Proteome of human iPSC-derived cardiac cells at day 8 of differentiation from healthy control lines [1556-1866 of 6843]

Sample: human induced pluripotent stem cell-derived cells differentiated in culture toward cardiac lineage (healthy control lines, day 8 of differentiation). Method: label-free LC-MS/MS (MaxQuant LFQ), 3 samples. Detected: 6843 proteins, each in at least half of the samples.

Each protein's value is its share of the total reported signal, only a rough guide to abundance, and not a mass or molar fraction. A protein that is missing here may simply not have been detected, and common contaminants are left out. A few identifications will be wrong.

gene	name	share (ppm)
SMPD4	Sphingomyelin phosphodiesterase 4	74
SF3B5	Splicing factor 3B subunit 5	74
NOLC1	Nucleolar and coiled-body phosphoprotein 1	74
DOCK7	Dedicator of cytokinesis protein 7	73
NOC4L	Nucleolar complex protein 4 homolog	73
ATAD1	Outer mitochondrial transmembrane helix translocase	73
SMARCD1	SWI/SNF-related matrix-associated actin-dependent regulator of chromatin subfamily D member 1	73
KIF3B	Kinesin-like protein KIF3B	73
CDO1	Cysteine dioxygenase type 1	73
STRBP	Spermatid perinuclear RNA-binding protein	73
CPD	Carboxypeptidase D	73
TBL2	Transducin beta-like protein 2	73
PRKAR2A	cAMP-dependent protein kinase type II-alpha regulatory subunit	73
DAG1	Dystroglycan 1	73
MAP2K2	Dual specificity mitogen-activated protein kinase kinase 2	73
MTHFD2	Bifunctional methylenetetrahydrofolate dehydrogenase/cyclohydrolase, mitochondrial	72
VPS4B	Vacuolar protein sorting-associated protein 4B	72
NELFA	Negative elongation factor A	72
NOL6	Nucleolar protein 6	72
UNC45A	Protein unc-45 homolog A	72
SNX6	Sorting nexin-6	72
PPIL1	Peptidyl-prolyl cis-trans isomerase-like 1	72
HDAC7	Histone deacetylase 7	72
RNF20	E3 ubiquitin-protein ligase BRE1A	72
LYAR	Cell growth-regulating nucleolar protein	72
MTX1	Metaxin-1	71
FAM3C	Protein FAM3C	71
ELP1	Elongator complex protein 1	71
PSME2	Proteasome activator complex subunit 2	71
DAP3	Small ribosomal subunit protein mS29	71
ASAH1	Acid ceramidase	71
STRN	Striatin	71
RNPEP	Aminopeptidase B	71
PCMT1	Protein-L-isoaspartate(D-aspartate) O-methyltransferase	71
SUMO2	Small ubiquitin-related modifier 2	70
ASCC3	Activating signal cointegrator 1 complex subunit 3	70
PYCR2	Pyrroline-5-carboxylate reductase 2	70
ADSL	Adenylosuccinate lyase	70
SYNPO2L	Synaptopodin 2-like protein	70
TMX3	Protein disulfide-isomerase TMX3	70
RRS1	Ribosome biogenesis regulatory protein homolog	70
ATP2B1	Plasma membrane calcium-transporting ATPase 1	70
WDR75	WD repeat-containing protein 75	70
SEC61B	Protein transport protein Sec61 subunit beta	70
PRPSAP2	Phosphoribosyl pyrophosphate synthase-associated protein 2	70
CORO7	Coronin-7	70
MDK	Midkine	70
HIBADH	3-hydroxyisobutyrate dehydrogenase, mitochondrial	70
TRRAP	Transformation/transcription domain-associated protein	70
HARS1	Histidine--tRNA ligase, cytoplasmic	70
EXOSC6	Exosome complex component MTR3	69
RAB3GAP2	Rab3 GTPase-activating protein non-catalytic subunit	69
KCTD12	BTB/POZ domain-containing protein KCTD12	69
CSTF2T	Cleavage stimulation factor subunit 2 tau variant	69
LIMS1	LIM and senescent cell antigen-like-containing domain protein 1	69
ANXA11	Annexin A11	69
KRAS	GTPase KRas	69
DDX42	ATP-dependent RNA helicase DDX42	69
AP1B1	AP-1 complex subunit beta-1	69
CDC37	Hsp90 co-chaperone Cdc37	69
GOLGA2	Golgin subfamily A member 2	69
ZNF761	Zinc finger protein 761	69
ZMYM2	Zinc finger MYM-type protein 2	69
CHORDC1	Cysteine and histidine-rich domain-containing protein 1	69
COPE	Coatomer subunit epsilon	69
PTGR1	Prostaglandin reductase 1	69
LARS2	Leucine--tRNA ligase, mitochondrial	69
GLRX5	Glutaredoxin-related protein 5, mitochondrial	69
FDXR	NADPH:adrenodoxin oxidoreductase, mitochondrial	69
NAPA	Alpha-soluble NSF attachment protein	68
IDI1	Isopentenyl-diphosphate Delta-isomerase 1	68
BYSL	Bystin	68
EMD	Emerin	68
DNAJC7	DnaJ homolog subfamily C member 7	68
SLC1A5	Neutral amino acid transporter B(0)	68
TMEM109	Voltage-gated monoatomic cation channel TMEM109	68
F11R	Junctional adhesion molecule A	68
NDUFV2	NADH dehydrogenase [ubiquinone] flavoprotein 2, mitochondrial	68
SCFD1	Sec1 family domain-containing protein 1	68
HINT2	Adenosine 5'-monophosphoramidase HINT2	68
ATRX	Transcriptional regulator ATRX	68
RNH1	Ribonuclease inhibitor	68
YARS2	Tyrosine--tRNA ligase, mitochondrial	68
FAHD2A/FAHD2B	Oxaloacetate tautomerase FAHD2A, mitochondrial	68
VPS26A	Vacuolar protein sorting-associated protein 26A	67
ACOT13	Acyl-coenzyme A thioesterase 13	67
CDC73	Parafibromin	67
PGLS	6-phosphogluconolactonase	67
MAP2K1	Dual specificity mitogen-activated protein kinase kinase 1	67
XAB2	Pre-mRNA-splicing factor SYF1	67
LPCAT3	Lysophospholipid acyltransferase 5	67
WDR12	Ribosome biogenesis protein WDR12	67
SPG7	Mitochondrial inner membrane m-AAA protease component paraplegin	67
CDK5RAP3	CDK5 regulatory subunit-associated protein 3	67
PRKACA	cAMP-dependent protein kinase catalytic subunit alpha	67
NUDT5	ADP-sugar pyrophosphatase	67
CUL3	Cullin-3	67
DSC2	Desmocollin-2	67
METAP2	Methionine aminopeptidase 2	67
ABCD3	ATP-binding cassette sub-family D member 3	67
DDX10	Probable ATP-dependent RNA helicase DDX10	67
NAA10	N-alpha-acetyltransferase 10	66
EXOC3	Exocyst complex component 3	66
SALL4	Sal-like protein 4	66
TSFM	Elongation factor Ts, mitochondrial	66
WDR82	WD repeat-containing protein 82	66
CCDC6	Coiled-coil domain-containing protein 6	66
MGST1	Microsomal glutathione S-transferase 1	66
NIPBL	Nipped-B-like protein	66
LYPLA1	Acyl-protein thioesterase 1	66
ARPC5	Actin-related protein 2/3 complex subunit 5	66
DUT	Deoxyuridine 5'-triphosphate nucleotidohydrolase, mitochondrial	66
SCARB2	Lysosome membrane protein 2	66
URB1	Nucleolar pre-ribosomal-associated protein 1	66
PGM3	Phosphoacetylglucosamine mutase	66
AASDHPPT	L-aminoadipate-semialdehyde dehydrogenase-phosphopantetheinyl transferase	65
TSR1	Pre-rRNA-processing protein TSR1 homolog	65
SKIC2	Superkiller complex protein 2	65
DNAJC13	DnaJ homolog subfamily C member 13	65
PPP3CA	Protein phosphatase 3 catalytic subunit alpha	65
NUCB2	Nucleobindin-2	65
PDLIM1	PDZ and LIM domain protein 1	65
BCCIP	BRCA2 and CDKN1A-interacting protein	65
FHL1	Four and a half LIM domains protein 1	65
NUP43	Nucleoporin Nup43	65
HRC	Sarcoplasmic reticulum histidine-rich calcium-binding protein	65
LMO7	LIM domain only protein 7	65
PRRC2C	Protein PRRC2C	65
NXF1	Nuclear RNA export factor 1	65
BOP1	Ribosome biogenesis protein BOP1	65
SNX12	Sorting nexin-12	64
NID1	Nidogen-1	64
SMARCA1	SWI/SNF-related matrix-associated actin-dependent regulator of chromatin subfamily A member 1	64
CCDC141	Coiled-coil domain-containing protein 141	64
FTH1	Ferritin heavy chain	64
SORBS2	Sorbin and SH3 domain-containing protein 2	64
ARID2	AT-rich interactive domain-containing protein 2	64
SLC16A3	Monocarboxylate transporter 4	64
PPFIBP1	Liprin-beta-1	64
DIAPH1	Protein diaphanous homolog 1	64
SRPRA	Signal recognition particle receptor subunit alpha	64
MRPL49	Large ribosomal subunit protein mL49	64
GSR	Glutathione reductase, mitochondrial	64
RPRD1A	Regulation of nuclear pre-mRNA domain-containing protein 1A	64
FANCI	Fanconi anemia group I protein	64
SRSF4	Serine/arginine-rich splicing factor 4	64
PSME3	Proteasome activator complex subunit 3	63
BTF3	Transcription factor BTF3	63
NCAPG	Condensin complex subunit 3	63
TPP1	Tripeptidyl-peptidase 1	63
SKIC3	Superkiller complex protein 3	63
EHD4	EH domain-containing protein 4	63
GBE1	1,4-alpha-glucan-branching enzyme	63
MAT2B	Methionine adenosyltransferase 2 subunit beta	63
SH3BGRL	Adapter SH3BGRL	63
STAU1	Double-stranded RNA-binding protein Staufen homolog 1	63
EIF4B	Eukaryotic translation initiation factor 4B	63
PFDN6	Prefoldin subunit 6	63
IMP3	U3 small nucleolar ribonucleoprotein protein IMP3	63
MRPS23	Small ribosomal subunit protein mS23	63
ITGA7	Integrin alpha-7	63
MTOR	Serine/threonine-protein kinase mTOR	63
RIF1	Telomere-associated protein RIF1	63
NUP35	Nucleoporin NUP35	63
ARPC1B	Actin-related protein 2/3 complex subunit 1B	63
EBP	3-beta-hydroxysteroid-Delta(8),Delta(7)-isomerase	63
CAPN1	Calpain-1 catalytic subunit	63
PRPF38A	Pre-mRNA-splicing factor 38A	63
DYNC1LI2	Cytoplasmic dynein 1 light intermediate chain 2	63
ZCCHC3	Zinc finger CCHC domain-containing protein 3	63
TMED4	Transmembrane emp24 domain-containing protein 4	63
PLIN2	Perilipin-2	63
GBA1	Lysosomal acid glucosylceramidase	63
CLDN6	Claudin-6	63
GALNT2	Polypeptide N-acetylgalactosaminyltransferase 2	63
OGT	UDP-N-acetylglucosamine--peptide N-acetylglucosaminyltransferase 110 kDa subunit	62
OSBPL8	Oxysterol-binding protein-related protein 8	62
PPIG	Peptidyl-prolyl cis-trans isomerase G	62
LARP7	La-related protein 7	62
TCEA1	Transcription elongation factor A protein 1	62
OSBP	Oxysterol-binding protein 1	62
SMARCB1	SWI/SNF-related matrix-associated actin-dependent regulator of chromatin subfamily B member 1	62
DRG1	Developmentally-regulated GTP-binding protein 1	62
SDAD1	Protein SDA1 homolog	62
KPNA3	Importin subunit alpha-4	62
MYOM1	Myomesin-1	62
SUN1	SUN domain-containing protein 1	62
ACOT2	Acyl-coenzyme A thioesterase 2, mitochondrial	62
DDT/DDTL	D-dopachrome decarboxylase	61
UTP18	U3 small nucleolar RNA-associated protein 18 homolog	61
ALDOC	Fructose-bisphosphate aldolase C	61
BOLA2	BolA-like protein 2	61
EIF2AK2	Interferon-induced, double-stranded RNA-activated protein kinase	61
GNAQ	Guanine nucleotide-binding protein G(q) subunit alpha	61
BDH2	Dehydrogenase/reductase SDR family member 6	61
GATM	Glycine amidinotransferase, mitochondrial	61
NOL9	Polynucleotide 5'-hydroxyl-kinase NOL9	61
IST1	IST1 homolog	61
ARL1	ADP-ribosylation factor-like protein 1	61
RAB5B	Ras-related protein Rab-5B	61
CRTAP	Cartilage-associated protein	60
UBXN1	UBX domain-containing protein 1	60
SCAMP1	Secretory carrier-associated membrane protein 1	60
SALL1	Sal-like protein 1	60
SCAF8	SR-related and CTD-associated factor 8	60
MRPS2	Small ribosomal subunit protein uS2m	60
GAA	Lysosomal alpha-glucosidase	60
RAI14	Ankycorbin	60
NDUFB9	NADH dehydrogenase [ubiquinone] 1 beta subcomplex subunit 9	60
TIA1	Cytotoxic granule associated RNA binding protein TIA1	60
CORO1B	Coronin-1B	60
MRPS9	Small ribosomal subunit protein uS9m	60
IQGAP2	Ras GTPase-activating-like protein IQGAP2	60
ORC3	Origin recognition complex subunit 3	60
SEC62	Translocation protein SEC62	59
LUC7L	Putative RNA-binding protein Luc7-like 1	59
THYN1	Thymocyte nuclear protein 1	59
AKR1C1	Aldo-keto reductase family 1 member C1	59
PEA15	Astrocytic phosphoprotein PEA-15	59
CAPNS1	Calpain small subunit 1	59
ANK2	Ankyrin-2	59
PSMB3	Proteasome subunit beta type-3	59
UTP14A	U3 small nucleolar RNA-associated protein 14 homolog A	59
AK1	Adenylate kinase isoenzyme 1	59
APEH	Acylamino-acid-releasing enzyme	58
RNMT	mRNA cap guanine-N(7) methyltransferase	58
MAP1S	Microtubule-associated protein 1S	58
UQCR10	Cytochrome b-c1 complex subunit 9	58
KLHL22	Kelch-like protein 22	58
SART1	U4/U6.U5 tri-snRNP-associated protein 1	58
THOC3	THO complex subunit 3	58
INTS3	Integrator complex subunit 3	58
CLASP1	CLIP-associating protein 1	58
MAD2L1	Mitotic spindle assembly checkpoint protein MAD2A	58
UTP6	U3 small nucleolar RNA-associated protein 6 homolog	58
COPS6	COP9 signalosome complex subunit 6	58
IK	Protein Red	58
ZMYND8	MYND-type zinc finger-containing chromatin reader ZMYND8	58
UROD	Uroporphyrinogen decarboxylase	58
COPS5	COP9 signalosome complex subunit 5	58
MRPS5	Small ribosomal subunit protein uS5m	58
MED16	Mediator of RNA polymerase II transcription subunit 16	58
DHX36	ATP-dependent DNA/RNA helicase DHX36	58
ELMOD2	ELMO domain-containing protein 2	58
PPP4R3A	Serine/threonine-protein phosphatase 4 regulatory subunit 3A	58
NDUFA8	NADH dehydrogenase [ubiquinone] 1 alpha subcomplex subunit 8	58
FKBP9	Peptidyl-prolyl cis-trans isomerase FKBP9	58
GTF3C3	General transcription factor 3C polypeptide 3	57
PTGES2	Prostaglandin E synthase 2	57
MCTS1	Malignant T-cell-amplified sequence 1	57
ADD3	Gamma-adducin	57
SCYL1	N-terminal kinase-like protein	57
PLXNB2	Plexin-B2	57
RAB3GAP1	Rab3 GTPase-activating protein catalytic subunit	57
MTCH1	Mitochondrial carrier homolog 1	57
CMPK1	UMP-CMP kinase	57
SLC25A12	Electrogenic aspartate/glutamate antiporter SLC25A12, mitochondrial	57
DNAAF5	Dynein axonemal assembly factor 5	57
DDX39A	ATP-dependent RNA helicase DDX39A	57
DECR2	Peroxisomal 2,4-dienoyl-CoA reductase [(3E)-enoyl-CoA-producing]	57
ABHD12	Lysophosphatidylserine lipase ABHD12	57
MAP2K6	Dual specificity mitogen-activated protein kinase kinase 6	57
ACP2	Lysosomal acid phosphatase	57
CSTF1	Cleavage stimulation factor subunit 1	57
TUBG1/TUBG2	Tubulin gamma-1 chain	57
BLVRA	Biliverdin reductase A	57
HSPA14	Heat shock 70 kDa protein 14	57
VPS4A	Vacuolar protein sorting-associated protein 4A	57
RAB21	Ras-related protein Rab-21	57
RPRD1B	Regulation of nuclear pre-mRNA domain-containing protein 1B	57
MRPL47	Large ribosomal subunit protein uL29m	57
THOC1	THO complex subunit 1	56
S100A13	Protein S100-A13	56
ZMYM3	Zinc finger MYM-type protein 3	56
CAPN2	Calpain-2 catalytic subunit	56
DBT	Lipoamide acyltransferase component of branched-chain alpha-keto acid dehydrogenase complex, mitochondrial	56
DNAJC8	DnaJ homolog subfamily C member 8	56
YY1	Transcriptional repressor protein YY1	56
THY1	Thy-1 membrane glycoprotein	56
PUM1	Pumilio homolog 1	56
HSPB7	Heat shock protein beta-7	56
POLR2E	DNA-directed RNA polymerases I, II, and III subunit RPABC1	56
CMAS	N-acylneuraminate cytidylyltransferase	56
NDUFA6	NADH dehydrogenase [ubiquinone] 1 alpha subcomplex subunit 6	56
TBCA	Tubulin-specific chaperone A	56
HEXB	Beta-hexosaminidase subunit beta	56
FKBP2	Peptidyl-prolyl cis-trans isomerase FKBP2	56
ESYT2	Extended synaptotagmin-2	56
CADM1	Cell adhesion molecule 1	56
PPIL4	Peptidyl-prolyl cis-trans isomerase-like 4	56
DDX52	Probable ATP-dependent RNA helicase DDX52	56
MRPL38	Large ribosomal subunit protein mL38	56
INTS1	Integrator complex subunit 1	56
HMGCL	Hydroxymethylglutaryl-CoA lyase, mitochondrial	56
RBM22	Pre-mRNA-splicing factor RBM22	55
COX6B1	Cytochrome c oxidase subunit 6B1	55
NT5C2	Cytosolic purine 5'-nucleotidase	55
PDIA5	Protein disulfide-isomerase A5	55
VASP	Vasodilator-stimulated phosphoprotein	55
MORF4L1	Mortality factor 4-like protein 1	55
ATP5PF	ATP synthase peripheral stalk subunit F6, mitochondrial	55
MRPL13	Large ribosomal subunit protein uL13m	55
MAGT1	Dolichyl-diphosphooligosaccharide--protein glycosyltransferase subunit MAGT1	55
TRMT1L	tRNA (guanine(27)-N(2))-dimethyltransferase	55
SYNE1	Nesprin-1	55
DDX56	Probable ATP-dependent RNA helicase DDX56	55
ZW10	Centromere/kinetochore protein zw10 homolog	55
FGFBP3	Fibroblast growth factor-binding protein 3	55
RRAS2	Ras-related protein R-Ras2	55
PLEKHA7	Pleckstrin homology domain-containing family A member 7	55
UBLCP1	Ubiquitin-like domain-containing CTD phosphatase 1	55